# HDAC3 (Histone deacetylase 3) in Sus scrofa

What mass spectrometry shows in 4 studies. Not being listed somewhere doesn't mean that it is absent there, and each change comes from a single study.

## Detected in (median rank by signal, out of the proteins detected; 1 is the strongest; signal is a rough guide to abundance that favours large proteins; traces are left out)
pancreatic ductal organoids — #1900 of 8300 (1 study)
lung — #3800 of 6100 (1 study)
endometrium — #3500 of 5100 (1 study)
pancreas — #4100 of 6000 (1 study)